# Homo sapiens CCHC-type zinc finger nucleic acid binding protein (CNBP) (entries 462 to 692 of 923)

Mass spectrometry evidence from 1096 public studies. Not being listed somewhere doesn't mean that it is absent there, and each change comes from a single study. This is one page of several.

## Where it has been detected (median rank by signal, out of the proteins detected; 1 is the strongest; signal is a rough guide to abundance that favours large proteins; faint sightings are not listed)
* SGBS preadipocytes  #1300 of 2600 (1 study)
* KYSE-270 cells  #2300 of 8300 (1 study)
* 2-cell embryo  #1900 of 6100 (1 study)
* ileum  #1500 of 3500 (1 study)
* RPMI-8226 cells  #1700 of 4900 (3 studies, 940 to 3300)
* NCI-H929 cells  #2300 of 8500 (1 study)
* bronchial epithelial cells (Homo sapiens with Severe acute respiratory syndrome coronavirus 2)  #1800 of 5400 (1 study)
* coronary artery smooth muscle cells  #1500 of 3400 (1 study)
* mature monocyte-derived dendritic cells (Homo sapiens with human herpesvirus 2)  #1600 of 3800 (1 study)
* MNT-1 cells  #1900 of 5800 (2 studies)
* RCC4 cells  #2000 of 6300 (1 study)
* BeWo b30 cells  #1600 of 4000 (1 study)
* monocyte-derived mature dendritic cells (Homo sapiens with Human alphaherpesvirus 2)  #1600 of 3900 (1 study)
* Calu-3 cells (Homo sapiens with Severe acute respiratory syndrome coronavirus 2)  #2200 of 7400 (4 studies, 1700 to 3800)
* UPMM3 cells  #1500 of 3200 (1 study)
* liver sinusoidal endothelial cells  #2100 of 6800 (1 study)
* RMG-1 cells  #1300 of 2500 (1 study)
* air-liquid interface bronchial epithelial cultures (Homo sapiens with Rhinovirus C)  #1100 of 1900 (1 study)
* LX-2 cells  #2200 of 7300 (2 studies, 790 to 3700)
* endometrium  #1700 of 4000 (1 study)
* HK-2 cells  #1800 of 4600 (2 studies, 960 to 2600)
* iPSC-derived neural stem cells (Homo sapiens with Zika virus)  #1000 of 1500 (1 study)
* HFFF-TERT fibroblasts (Homo sapiens with Human betaherpesvirus 5)  #2200 of 7000 (2 studies, 370 to 4100)
* tonsil  #1600 of 3600 (2 studies, 1500 to 1700)
* cardiac fibroblasts  #1700 of 3900 (1 study)
* liver  #1900 of 4900 (11 studies, middle half 1600 to 2700)
* MDA-MB-231-LM2 cells  #2000 of 5600 (1 study)
* VL-17A cells  #2100 of 6100 (1 study)
* terminal ileum  #1000 of 1500 (1 study)
* foreskin fibroblasts  #1900 of 5100 (2 studies, 870 to 3000)
* intermediate monocytes  #1700 of 4100 (1 study)
* bone marrow leukemic blasts  #1300 of 2200 (1 study)
* ocular surface  #1100 of 1600 (1 study)
* right atrial appendage  #1700 of 3900 (1 study)
* RD cells (Homo sapiens with Enterovirus A71)  #1400 of 2600 (1 study)
* colorectal tumor  #1600 of 3600 (4 studies, 1200 to 2200)
* monocyte-derived mature dendritic cells  #1700 of 3900 (1 study)
* macrophages  #1700 of 3900 (1 study)
* induced neurons  #2100 of 5900 (5 studies, 1100 to 4000)
* ovary  #1300 of 2300 (1 study)
* LNCaP-abl cells  #1200 of 1900 (1 study)
* pancreatic stellate cells  #1400 of 2600 (2 studies, 250 to 2500)
* AsPC-1 cells  #1700 of 4000 (3 studies, 740 to 1800)
* BPH1 cells  #1100 of 1600 (1 study)
* monocyte-derived mature dendritic cells (Homo sapiens with Human alphaherpesvirus 1)  #1700 of 3900 (1 study)
* placenta  #1200 of 2100 (2 studies, 1000 to 1400)
* hTERT-BJ-5ta fibroblasts  #1300 of 2300 (1 study)
* iPSC-derived macrophages  #2200 of 6400 (2 studies, 1900 to 2500)
* hepatocyte spheroids  #1600 of 3400 (2 studies, 1400 to 1800)
* lentoid bodies  #2600 of 8700 (1 study)
* SUM159PT cells  #2100 of 5600 (5 studies, 700 to 2400)
* SF188 cells  #1400 of 2800 (1 study)
* high-grade glioma  #1600 of 3500 (2 studies, 1300 to 2000)
* kidney tubular epithelial cells  #2700 of 9200 (1 study)
* adipose tissue mast cells  #1500 of 3000 (1 study)
* lymph node  #1200 of 2000 (1 study)
* perirhinal cortex  #2000 of 4900 (1 study)
* motor cortex  #1500 of 3000 (1 study)
* right ventricle myocardium  #1400 of 2600 (1 study)
* anterior lens capsule  #2100 of 5500 (1 study)
* T24 cells  #2100 of 5700 (3 studies, 1300 to 4900)
* Ramos cells  #2100 of 5400 (4 studies, 690 to 3600)
* 1321N1 cells  #2900 of 11000 (1 study)
* B-ALL cells  #1200 of 1800 (1 study)
* OV231 cells  #2400 of 7200 (1 study)
* BxPC-3 cells  #1600 of 3300 (3 studies, 410 to 1600)
* AML blasts  #2200 of 5800 (2 studies, 1500 to 2800)
* ARPE-19 cells  #2300 of 6600 (2 studies, 2100 to 2500)
* cerebral cortex  #2300 of 6200 (2 studies, 2200 to 2400)
* HepaRG cells  #1400 of 2300 (2 studies, 1300 to 1500)
* GAMG cells  #2400 of 7000 (2 studies, 1400 to 3400)
* UPMM2 cells  #1600 of 3000 (1 study)
* LN-229 cells  #1600 of 2900 (1 study)
* monocyte-derived macrophages  #2100 of 5000 (6 studies, 830 to 4600)
* MEG-01 cells  #2500 of 7300 (2 studies, 1100 to 3900)
* CD8+ T cell clones  #1600 of 2800 (1 study)
* THP-1 macrophages  #2100 of 4800 (8 studies, middle half 1000 to 2400)
* SCC13 cells  #2000 of 4400 (1 study)
* primary hepatocytes  #2100 of 4900 (3 studies, 1100 to 2400)
* hepatocytes  #1900 of 4100 (5 studies, 910 to 2800)
* blastocyst  #2300 of 5800 (1 study)
* SNU-387 cells  #2400 of 6300 (2 studies, 1800 to 3000)
* colon mucosa  #2000 of 4200 (3 studies, 1500 to 2600)
* hepatic progenitor cells  #1800 of 3400 (1 study)
* CA1 region of hippocampus  #2200 of 5300 (1 study)
* cervical squamous cell carcinoma cells  #2400 of 6300 (1 study)
* glioma stem cells  #2500 of 7000 (1 study)
* amnion  #1400 of 2100 (1 study)
* N/TERT-1 keratinocytes  #2500 of 6900 (1 study)
* carotid atherosclerotic plaque  #2000 of 4400 (1 study)
* pancreatic cancer cells  #2600 of 7000 (2 studies, 760 to 4400)
* cardiac endothelial cells  #2800 of 8400 (1 study)
* CHLA-266 cells  #1600 of 2700 (1 study)
* LGG275 astrocytoma cells  #2200 of 5300 (1 study)
* skin mast cells  #1700 of 2900 (1 study)
* 3D bone model  #1800 of 3300 (1 study)
* metastatic pancreatic ductal adenocarcinoma tumor  #2600 of 7000 (1 study)
* thyroid gland  #2000 of 4000 (1 study)
* SU.86.86 cells  #2800 of 7900 (1 study)
* hepatic stellate cells  #2500 of 6400 (1 study)
* HFFF2 cells  #2600 of 6700 (1 study)
* intestinal epithelial cell monolayers  #2300 of 5500 (1 study)
* T47D cells  #2400 of 5900 (3 studies, 1500 to 4500)
* hippocampus  #2100 of 4200 (3 studies, 1500 to 2300)
* cortical neurons  #1500 of 2200 (1 study)
* mature monocyte-derived dendritic cells  #2000 of 3800 (1 study)
* stem cell-derived cerebral organoids  #2400 of 5600 (1 study)
* A549 cells (Homo sapiens with Influenza A virus)  #3000 of 8600 (3 studies, 1500 to 3200)
* rectal cancer  #2000 of 4000 (1 study)
* iPSC-derived astrocytes  #2600 of 6800 (3 studies, 2500 to 4400)
* kidney cortex  #2200 of 4600 (2 studies, 1600 to 2700)
* NT2 cells  #2500 of 6100 (2 studies, 360 to 4700)
* Calu-3 cells  #2800 of 7400 (2 studies, 2100 to 3400)
* NB1 cells  #3000 of 8300 (2 studies, 1700 to 4200)
* A673 cells  #2500 of 5900 (2 studies, 1500 to 3500)
* cortical organoids  #2500 of 6100 (1 study)
* mature monocyte-derived dendritic cells (Homo sapiens with human herpesvirus 1)  #2000 of 3800 (1 study)
* prostate cancer organoids  #2800 of 7100 (1 study)
* differentiated neural progenitor cells  #2500 of 5900 (1 study)
* fibroblasts (Homo sapiens with Human betaherpesvirus 5)  #2700 of 6900 (1 study)
* BT-474 cells  #2600 of 6100 (3 studies, 800 to 5200)
* hepatocyte-like cells  #1900 of 3300 (1 study)
* tear fluid  #1900 of 3000 (3 studies, 1000 to 1900)
* MKN45 cells  #1700 of 2400 (1 study)
* meibomian gland carcinoma cells  #2100 of 3800 (1 study)
* A375R cells  #2600 of 5600 (1 study)
* VM-Cub-1 cells  #1700 of 2400 (1 study)
* cortical plate  #1700 of 2600 (1 study)
* adipose-derived stem cells  #1900 of 3100 (1 study)
* NCI-H1568 cells  #2900 of 7200 (1 study)
* iPSC-derived astrocytes (Homo sapiens with JC polyomavirus)  #3000 of 7600 (1 study)
* neutrophils  #2200 of 3900 (2 studies, 1900 to 2400)
* retinal pigment epithelium  #2900 of 7100 (1 study)
* glioblastoma stem cells  #2000 of 3400 (1 study)
* osteoblasts  #2900 of 7100 (1 study)
* Burkitt lymphoma tumor  #2400 of 4900 (1 study)
* lymphoblastoid cells  #2100 of 3600 (2 studies, 1100 to 3200)
* fibroblasts  #2900 of 6800 (5 studies, 1000 to 4200)
* pleura  #2600 of 5500 (1 study)
* BT-549 cells  #3000 of 7000 (3 studies, 850 to 4200)
* MRC-5 cells  #2400 of 4700 (2 studies, 2100 to 2800)
* AMO-1 cells  #1800 of 2600 (1 study)
* EA.hy926 cells  #3200 of 7900 (2 studies, 680 to 5800)
* NIH:OVCAR-3 cells  #2500 of 4900 (1 study)
* AGS cells  #2600 of 5300 (3 studies, 1500 to 3100)
* muscle-tendon tissue  #2000 of 3000 (1 study)
* cerebellum  #2100 of 3300 (1 study)
* COR-L24 cells  #3400 of 8500 (1 study)
* ES-2 cells  #2600 of 4800 (1 study)
* A549 cells (Homo sapiens with Simian adenovirus Y25 with Severe acute respiratory syndrome coronavirus 2)  #3000 of 6400 (1 study)
* urinary bladder  #2500 of 4600 (1 study)
* heart  #2400 of 4200 (3 studies, 1200 to 2500)
* MRC-5 cells (Homo sapiens with Simian adenovirus Y25 with Severe acute respiratory syndrome coronavirus 2)  #2900 of 5900 (1 study)
* paraganglioma  #2200 of 3500 (1 study)
* C3A cells  #2200 of 3400 (1 study)
* cardiac microtissue  #2200 of 3300 (1 study)
* valve interstitial cells  #3400 of 7600 (1 study)
* TT cells  #3500 of 8100 (1 study)
* lung tumor  #3200 of 6600 (3 studies, 1900 to 4000)
* trophoblast stem cells  #2900 of 5200 (2 studies, 2100 to 3700)
* blood neutrophils  #2700 of 4500 (3 studies, 2200 to 3100)
* KMS-34 cells  #2700 of 4700 (1 study)
* Ewing sarcoma cells  #3400 of 7300 (1 study)
* sperm  #2800 of 5000 (2 studies, 2500 to 3200)
* osteosarcoma cells  #3500 of 7100 (1 study)
* skin-derived mast cells  #2700 of 4100 (1 study)
* iPSC-derived cardioids  #2800 of 4600 (1 study)
* RC-K8 cells  #3700 of 7800 (1 study)
* GP2d cells  #3300 of 6200 (1 study)
* jejunal enterocytes  #3400 of 6200 (1 study)
* H4 cells  #3100 of 5100 (1 study)
* giant cell tumor of bone cells  #3600 of 7000 (1 study)
* bone marrow mesenchymal stem cells  #3700 of 7100 (1 study)
* N/TERT keratinocytes  #3100 of 4700 (1 study)
* pelvis  #3400 of 5400 (1 study)
* PEO1 cells  #3600 of 6300 (1 study)
* placenta barrier model  #3800 of 7000 (1 study)
* interventricular septum  #3400 of 5400 (1 study)
* vertebra  #3600 of 5700 (1 study)
* proximal tubular epithelial cells  #3800 of 6400 (1 study)
* JHOC-5 cells  #3400 of 5100 (1 study)
* HCCLM3 cells  #3700 of 5800 (1 study)
* iPSC-derived cardiac cells  #4000 of 6800 (1 study)
* LM2 cells  #4200 of 7400 (1 study)
* LS1034 cells  #4400 of 7900 (1 study)
* KURAMOCHI cells  #3500 of 5100 (1 study)
* IGROV1 cells  #3500 of 5200 (1 study)
* KM12C cells  #4100 of 6800 (1 study)
* kidney tubulointerstitium  #4200 of 6800 (1 study)
* SKOV3-IP1 cells  #4100 of 6300 (1 study)
* soleus muscle  #3900 of 5800 (1 study)
* EGI-1 cells  #3900 of 5800 (1 study)
* Huh7 cells (Homo sapiens with MERS coronavirus)  #4300 of 6900 (1 study)
* cultured breast cell line  #4300 of 6900 (1 study)
* iPSC-derived microglia  #4300 of 6700 (2 studies, 4200 to 4400)
* dermal microvascular endothelial cells  #4300 of 6500 (1 study)
* jejunal mucosa  #4300 of 6400 (1 study)
* MEL202 R625G-DEG cells  #4800 of 7900 (1 study)
* Flp-In T-REx 293 cells  #5200 of 8300 (1 study)
* THP-1 macrophages (Homo sapiens with Vaccinia virus)  #4900 of 7200 (1 study)
* colon organoids  #5000 of 7500 (1 study)

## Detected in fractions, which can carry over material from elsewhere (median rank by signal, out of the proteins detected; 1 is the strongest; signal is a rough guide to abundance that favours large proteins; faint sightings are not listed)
* HEK293F cells, cytoplasm  #300 of 5700 (1 study)
* MIA PaCa-2 cells, culture medium  #210 of 2600 (2 studies, 190 to 230)
* naive pluripotent stem cells, chromatin  #340 of 5600 (1 study)
* OE21 cells, culture medium  #170 of 1200 (1 study)
* MDA-MB-231 cells, membranes  #320 of 4300 (1 study)
* brain microvascular endothelial cells, culture medium  #200 of 1700 (1 study)
* MEG-01 cells, secretome  #270 of 2300 (1 study)
* pancreatic ductal adenocarcinoma cells, secretome  #330 of 3100 (1 study)
* fibroblasts, cytosol  #480 of 6100 (1 study)
* kidney organoids, cellular fraction  #400 of 4100 (1 study)
* NALM-6 cells, SMA-resistant membranes  #150 of 580 (1 study)
* HD-MB03 cells, nucleus  #310 of 2200 (1 study)
* 16HBE14o- cells, microvesicles  #410 of 3800 (1 study)
* PANC-1 cells, culture medium  #390 of 2800 (1 study)
* 3D bone model, culture medium  #360 of 2300 (1 study)
* HL-60 cells, SMA-resistant membranes  #280 of 1400 (1 study)
* HCT116 cells, culture medium  #370 of 2400 (1 study)
* myotubes, culture medium  #390 of 2500 (1 study)
* fibroblasts, cytosol (Homo sapiens with Murine respirovirus)  #610 of 5900 (1 study)
* H2228 cells, culture medium  #310 of 1300 (1 study)
* HEK293 cells, Sarkosyl-soluble fraction  #500 of 3300 (1 study)
* glioblastoma cells, culture medium  #420 of 2400 (1 study)
* A549 cells, culture medium  #480 of 2900 (2 studies, 350 to 610)
* MDA-MB-231 cells, cytosol  #590 of 4200 (1 study)
* H1975 cells, culture medium  #320 of 1200 (1 study)
* H1703 cells, culture medium  #320 of 1100 (1 study)
* HepG2 cells, culture medium  #320 of 1100 (1 study)
* HEK293 cells, nucleoplasm  #590 of 3700 (2 studies, 490 to 690)
* U937 cells, culture medium  #450 of 2100 (1 study)
* HT-29 cells, culture medium  #460 of 2200 (1 study)